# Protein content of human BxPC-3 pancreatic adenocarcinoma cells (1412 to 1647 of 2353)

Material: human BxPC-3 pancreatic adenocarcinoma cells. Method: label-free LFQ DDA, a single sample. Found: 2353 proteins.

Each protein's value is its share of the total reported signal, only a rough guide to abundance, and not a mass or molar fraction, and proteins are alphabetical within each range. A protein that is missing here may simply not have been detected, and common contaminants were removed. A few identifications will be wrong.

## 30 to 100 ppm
ABCD3 – ATP-binding cassette sub-family D member 3 [P28288]
ABHD14B – Putative protein-lysine deacylase ABHD14B [Q96IU4]
ACAT1 – Acetyl-CoA acetyltransferase, mitochondrial [P24752]
AK1 – Adenylate kinase isoenzyme 1 [P00568]
AK3 – GTP:AMP phosphotransferase AK3, mitochondrial [Q9UIJ7]
ALDH16A1 – Aldehyde dehydrogenase family 16 member A1 [Q8IZ83]
ALDH1B1 – Aldehyde dehydrogenase X, mitochondrial [P30837]
ALDOC – Fructose-bisphosphate aldolase C [P09972]
ANKFY1 – Rabankyrin-5 [Q9P2R3]
AP3D1 – AP-3 complex subunit delta-1 [O14617]
ARF6 – ADP-ribosylation factor 6 [P62330]
ARPC1A – Actin-related protein 2/3 complex subunit 1A [Q92747]
ATP5MK – ATP synthase F(0) complex subunit k, mitochondrial [Q96IX5]
ATP6V1E1 – V-type proton ATPase subunit E 1 [P36543]
BAIAP2L1 – BAR/IMD domain-containing adapter protein 2-like 1 [Q9UHR4]
BCAM – Basal cell adhesion molecule [P50895]
BLMH – Bleomycin hydrolase [Q13867]
BTF3L4 – Transcription factor BTF3 homolog 4 [Q96K17]
CARS1 – Cysteine--tRNA ligase, cytoplasmic [P49589]
CCAR1 – Cell division cycle and apoptosis regulator protein 1 [Q8IX12]
CD109 – CD109 antigen [Q6YHK3]
CD46 – Membrane cofactor protein [P15529]
CDK6 – Cyclin-dependent kinase 6 [Q00534]
CERS2 – Ceramide synthase 2 [Q96G23]
CHCHD2/CHCHD2P9 – Coiled-coil-helix-coiled-coil-helix domain-containing protein 2 [Q9Y6H1]
CHMP5 – Charged multivesicular body protein 5 [Q9NZZ3]
CIRBP – Cold-inducible RNA-binding protein [Q14011]
CLUH – Clustered mitochondria homolog [K7EIG1]
CNP – 2',3'-cyclic-nucleotide 3'-phosphodiesterase [P09543]
COPZ1 – Coatomer subunit zeta-1 [P61923]
CPOX – Oxygen-dependent coproporphyrinogen-III oxidase, mitochondrial [P36551]
CRKL – Crk-like protein [P46109]
CRTAP – Cartilage-associated protein [O75718]
CRYBG1 – Beta/gamma crystallin domain-containing protein 1 [Q9Y4K1]
CSTF1 – Cleavage stimulation factor subunit 1 [Q05048]
CTNNBL1 – Beta-catenin-like protein 1 [Q8WYA6]
DAD1 – Dolichyl-diphosphooligosaccharide--protein glycosyltransferase subunit DAD1 [P61803]
DCPS – m7GpppX diphosphatase [Q96C86]
DDX19A – ATP-dependent RNA helicase DDX19A [Q9NUU7]
DDX27 – Probable ATP-dependent RNA helicase DDX27 [Q96GQ7]
DHX30 – ATP-dependent RNA helicase DHX30 [Q7L2E3]
DPP9 – Dipeptidyl peptidase 9 [Q86TI2]
DPY30 – Protein dpy-30 homolog [Q9C005]
DYNC1LI1 – Cytoplasmic dynein 1 light intermediate chain 1 [Q9Y6G9]
DYNC1LI2 – Cytoplasmic dynein 1 light intermediate chain 2 [O43237]
DYNLT1 – Dynein light chain Tctex-type 1 [P63172]
ECI1 – Enoyl-CoA delta isomerase 1, mitochondrial [P42126]
EHD2 – EH domain-containing protein 2 [Q9NZN4]
EIF2B1 – Translation initiation factor eIF2B subunit alpha [Q14232]
EIF4A2 – Eukaryotic initiation factor 4A-II [Q14240]
EIF4E – Eukaryotic translation initiation factor 4E [P06730]
ENSA – Alpha-endosulfine [O43768]
EPB41L1 – Band 4.1-like protein 1 [Q9H4G0]
ERLIN2 – Erlin-2 [O94905]
FERMT1 – Fermitin family homolog 1 [Q9BQL6]
FIS1 – Mitochondrial fission 1 protein [Q9Y3D6]
FTSJ3 – pre-rRNA 2'-O-ribose RNA methyltransferase FTSJ3 [Q8IY81]
GAPVD1 – GTPase-activating protein and VPS9 domain-containing protein 1 [Q14C86]
GEMIN5 – Gem-associated protein 5 [Q8TEQ6]
GNAS – Guanine nucleotide-binding protein G(s) subunit alpha isoforms short [P63092]
GOLGA3 – Golgin subfamily A member 3 [Q08378]
GORASP2 – Golgi reassembly-stacking protein 2 [Q9H8Y8]
GPC1 – Glypican-1 [P35052]
GPRC5A – Retinoic acid-induced protein 3 [Q8NFJ5]
H1-5 – Histone H1.5 [P16401]
HBS1L – HBS1-like protein [Q9Y450]
HEXA – Beta-hexosaminidase subunit alpha [P06865]
HEXB – Beta-hexosaminidase subunit beta [P07686]
HGS – Hepatocyte growth factor-regulated tyrosine kinase substrate [O14964]
HIBCH – 3-hydroxyisobutyryl-CoA hydrolase, mitochondrial [Q6NVY1]
HINT2 – Adenosine 5'-monophosphoramidase HINT2 [Q9BX68]
HK2 – Hexokinase-2 [P52789]
HMGCS1 – Hydroxymethylglutaryl-CoA synthase, cytoplasmic [Q01581]
IDH3B – Isocitrate dehydrogenase [NAD] subunit beta, mitochondrial [O43837]
IFIT1 – Antiviral innate immune response effector IFIT1 [P09914]
IGBP1 – Immunoglobulin-binding protein 1 [P78318]
IGF2BP2 – Insulin-like growth factor 2 mRNA-binding protein 2 [Q9Y6M1]
IK – Protein Red [Q13123]
ILK – Scaffold protein ILK [Q13418]
IPO4 – Importin-4 [Q8TEX9]
IRF2BP2 – Interferon regulatory factor 2-binding protein 2 [Q7Z5L9]
KIF23 – Kinesin-like protein KIF23 [Q02241]
KIF2C – Kinesin-like protein KIF2C [Q99661]
LARP1 – La-related protein 1 [Q6PKG0]
LIMS1 – LIM and senescent cell antigen-like-containing domain protein 1 [P48059]
LPP – Lipoma-preferred partner [Q93052]
LSM2 – U6 snRNA-associated Sm-like protein LSm2 [Q9Y333]
LSM6 – U6 snRNA-associated Sm-like protein LSm6 [P62312]
LUC7L3 – Luc7-like protein 3 [O95232]
MAGT1 – Dolichyl-diphosphooligosaccharide--protein glycosyltransferase subunit MAGT1 [Q9H0U3]
MAVS – Mitochondrial antiviral-signaling protein [Q7Z434]
MBOAT7 – Membrane-bound acylglycerophosphatidylinositol O-acyltransferase MBOAT7 [Q96N66]
MEMO1 – Protein MEMO1 [Q9Y316]
METAP1 – Methionine aminopeptidase 1 [P53582]
MGST3 – Glutathione S-transferase 3, mitochondrial [O14880]
MICALL1 – MICAL-like protein 1 [Q8N3F8]
MIX23 – Protein MIX23 [Q4VC31]
MOB1A – MOB kinase activator 1A [Q9H8S9]
MOGS – Mannosyl-oligosaccharide glucosidase [Q13724]
MPI – Mannose-6-phosphate isomerase [P34949]
MRPL1 – Large ribosomal subunit protein uL1m [Q9BYD6]
MRPS27 – Small ribosomal subunit protein mS27 [Q92552]
MRPS7 – Small ribosomal subunit protein uS7m [Q9Y2R9]
MSH2 – DNA mismatch repair protein Msh2 [P43246]
MYG1 – MYG1 exonuclease [Q9HB07]
MYO1D – Unconventional myosin-Id [O94832]
NAA50 – N-alpha-acetyltransferase 50 [Q9GZZ1]
NAPRT – Nicotinate phosphoribosyltransferase [Q6XQN6]
NCAPG – Condensin complex subunit 3 [Q9BPX3]
NCAPH – Condensin complex subunit 2 [Q15003]
NDRG3 – Protein NDRG3 [Q9UGV2]
NDUFAF2 – NADH dehydrogenase [ubiquinone] 1 alpha subcomplex assembly factor 2 [Q8N183]
NDUFS3 – NADH dehydrogenase [ubiquinone] iron-sulfur protein 3, mitochondrial [O75489]
NDUFV1 – NADH dehydrogenase [ubiquinone] flavoprotein 1, mitochondrial [P49821]
NHP2 – H/ACA ribonucleoprotein complex subunit 2 [Q9NX24]
NIPSNAP1 – Protein NipSnap homolog 1 [Q9BPW8]
NOP10 – H/ACA ribonucleoprotein complex subunit 3 [Q9NPE3]
NPLOC4 – Nuclear protein localization protein 4 homolog [Q8TAT6]
NPM3 – Nucleoplasmin-3 [O75607]
NRDC – Nardilysin [O43847]
NSF – Vesicle-fusing ATPase [P46459]
NUP160 – Nuclear pore complex protein Nup160 [Q12769]
NUP214 – Nuclear pore complex protein Nup214 [P35658]
NUP50 – Nuclear pore complex protein Nup50 [Q9UKX7]
OGFR – Opioid growth factor receptor [Q9NZT2]
OSBPL3 – Oxysterol-binding protein-related protein 3 [Q9H4L5]
PBDC1 – Protein PBDC1 [Q9BVG4]
PCYOX1 – Prenylcysteine oxidase 1 [Q9UHG3]
PFKFB2 – 6-phosphofructo-2-kinase/fructose-2,6-bisphosphatase 2 [O60825]
PGM3 – Phosphoacetylglucosamine mutase [O95394]
PGRMC2 – Membrane-associated progesterone receptor component 2 [O15173]
PHF5A – PHD finger-like domain-containing protein 5A [Q7RTV0]
PIN1 – Peptidyl-prolyl cis-trans isomerase NIMA-interacting 1 [Q13526]
PITHD1 – PITH domain-containing protein 1 [Q9GZP4]
PKN2 – Serine/threonine-protein kinase N2 [Q16513]
PLSCR1 – Phospholipid scramblase 1 [O15162]
PMM2 – Phosphomannomutase 2 [O15305]
PMPCA – Mitochondrial-processing peptidase subunit alpha [Q10713]
PNPO – Pyridoxine-5'-phosphate oxidase [Q9NVS9]
PPP1R18 – Phostensin [Q6NYC8]
PPP2R5D – Serine/threonine-protein phosphatase 2A 56 kDa regulatory subunit delta isoform [Q14738]
PRKAR2A – cAMP-dependent protein kinase type II-alpha regulatory subunit [P13861]
PRKCI – Protein kinase C iota type [P41743]
PRNP – Major prion protein [P04156]
PSMF1 – Proteasome inhibitor PI31 subunit [Q92530]
PTBP3 – Polypyrimidine tract-binding protein 3 [O95758]
PTCD1 – Pentatricopeptide repeat-containing protein 1, mitochondrial [O75127]
PTGES2 – Prostaglandin E synthase 2 [Q9H7Z7]
PTPA – Serine/threonine-protein phosphatase 2A activator [Q15257]
QDPR – Dihydropteridine reductase [P09417]
RAB3GAP1 – Rab3 GTPase-activating protein catalytic subunit [Q15042]
RAB3GAP2 – Rab3 GTPase-activating protein non-catalytic subunit [Q9H2M9]
RABGAP1 – Rab GTPase-activating protein 1 [Q9Y3P9]
RAI14 – Ankycorbin [Q9P0K7]
RALB – Ras-related protein Ral-B [P11234]
RANBP3 – Ran-binding protein 3 [Q9H6Z4]
RBBP9 – Serine hydrolase RBBP9 [O75884]
RBM12 – RNA-binding protein 12 [Q9NTZ6]
RDH11 – Retinol dehydrogenase 11 [Q8TC12]
RDX – Radixin [P35241]
REEP5 – Receptor expression-enhancing protein 5 [Q00765]
RELA – Transcription factor p65 [Q04206]
RER1 – Protein RER1 [O15258]
RHEB – GTP-binding protein Rheb [Q15382]
RIDA – 2-iminobutanoate/2-iminopropanoate deaminase [P52758]
RO60 – RNA-binding protein RO60 [P10155]
RRP12 – RRP12-like protein [Q5JTH9]
SAMD9 – Sterile alpha motif domain-containing protein 9 [Q5K651]
SCAMP2 – Secretory carrier-associated membrane protein 2 [O15127]
SCD – Stearoyl-CoA desaturase [O00767]
SCEL – Sciellin [O95171]
SEC11A – Signal peptidase complex catalytic subunit SEC11A [P67812]
SEC16A – Protein transport protein Sec16A [O15027]
SEC23B – Protein transport protein Sec23B [Q15437]
SEC24B – Protein transport protein Sec24B [O95487]
SEC62 – Translocation protein SEC62 [Q99442]
SEPHS1 – Selenide, water dikinase 1 [P49903]
SEPTIN8 – Septin-8 [Q92599]
SF3A2 – Splicing factor 3A subunit 2 [Q15428]
SF3B5 – Splicing factor 3B subunit 5 [Q9BWJ5]
SGTA – Small glutamine-rich tetratricopeptide repeat-containing protein alpha [O43765]
SH3BGRL – Adapter SH3BGRL [O75368]
SH3GLB1 – Endophilin-B1 [Q9Y371]
SH3GLB2 – Endophilin-B2 [Q9NR46]
SLC25A11 – Mitochondrial 2-oxoglutarate/malate carrier protein [Q02978]
SLC25A13 – Electrogenic aspartate/glutamate antiporter SLC25A13, mitochondrial [Q9UJS0]
SLC38A2 – Sodium-coupled neutral amino acid symporter 2 [Q96QD8]
SNRPG/SNRPGP15 – Small nuclear ribonucleoprotein G [P62308]
SNX2 – Sorting nexin-2 [O60749]
SNX3 – Sorting nexin-3 [O60493]
SPR – Sepiapterin reductase [P35270]
SPTLC1 – Serine palmitoyltransferase 1 [O15269]
SRP54 – Signal recognition particle subunit SRP54 [P61011]
STOM – Stomatin [P27105]
STRN3 – Striatin-3 [Q13033]
STX7 – Syntaxin-7 [O15400]
STXBP2 – Syntaxin-binding protein 2 [Q15833]
SUPT5H – Transcription elongation factor SPT5 [O00267]
TACO1 – Translational activator of cytochrome c oxidase 1 [Q9BSH4]
TATDN1 – Deoxyribonuclease TATDN1 [Q6P1N9]
TBL3 – Transducin beta-like protein 3 [Q12788]
TBRG4 – FAST kinase domain-containing protein 4 [Q969Z0]
THBD – Thrombomodulin [P07204]
THOC3 – THO complex subunit 3 [Q96J01]
TIMM44 – Mitochondrial import inner membrane translocase subunit TIM44 [O43615]
TIMM9 – Mitochondrial import inner membrane translocase subunit Tim9 [Q9Y5J7]
TM9SF4 – Transmembrane 9 superfamily member 4 [Q92544]
TMED2 – Transmembrane emp24 domain-containing protein 2 [Q15363]
TMEM87A – Transmembrane protein 87A [Q8NBN3]
TNS4 – Tensin-4 [Q8IZW8]
TOR1AIP2 – Torsin-1A-interacting protein 2 [Q8NFQ8]
TP63 – Tumor protein 63 [Q9H3D4]
TPX2 – Targeting protein for Xklp2 [Q9ULW0]
TRA2A – Transformer-2 protein homolog alpha [Q13595]
TRIP13 – Pachytene checkpoint protein 2 homolog [Q15645]
TRMT10C – tRNA methyltransferase 10 homolog C [Q7L0Y3]
TRMT112 – Multifunctional methyltransferase subunit TRM112-like protein [Q9UI30]
TRMT6 – tRNA (adenine(58)-N(1))-methyltransferase non-catalytic subunit TRM6 [Q9UJA5]
TUBG1/TUBG2 – Tubulin gamma-1 chain [P23258]
U2SURP – U2 snRNP-associated SURP motif-containing protein [O15042]
UBE2Z – Ubiquitin-conjugating enzyme E2 Z [Q9H832]
UFD1 – Ubiquitin recognition factor in ER-associated degradation protein 1 [Q92890]
UFL1 – E3 UFM1-protein ligase 1 [O94874]
UFM1 – Ubiquitin-fold modifier 1 [P61960]
UNC45A – Protein unc-45 homolog A [Q9H3U1]
UQCRFS1/UQCRFS1P1 – Cytochrome b-c1 complex subunit Rieske, mitochondrial [P47985]
UROD – Uroporphyrinogen decarboxylase [P06132]
USP9X – Ubiquitin carboxyl-terminal hydrolase 9X [Q93008]
XPNPEP1 – Xaa-Pro aminopeptidase 1 [Q9NQW7]
XPO5 – Exportin-5 [Q9HAV4]
YARS2 – Tyrosine--tRNA ligase, mitochondrial [Q9Y2Z4]
YTHDF2 – YTH domain-containing family protein 2 [Q9Y5A9]
YTHDF3 – YTH domain-containing family protein 3 [Q7Z739]
ZFR – Zinc finger RNA-binding protein [Q96KR1]
ZMPSTE24 – CAAX prenyl protease 1 homolog [O75844]
ZNRD2 – Protein ZNRD2 [O60232]